# GLYMA_14G023600 – Uncharacterized protein, Glycine max [I1M6R4]

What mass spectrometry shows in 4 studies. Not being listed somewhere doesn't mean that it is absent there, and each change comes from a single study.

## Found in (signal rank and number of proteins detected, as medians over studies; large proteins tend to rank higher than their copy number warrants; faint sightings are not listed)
tofu  no. 910 of 1300 (1 study)
leaf  no. 1700 of 4500 (2 studies, 620 to 2900)
root  no. 3100 of 5500 (1 study)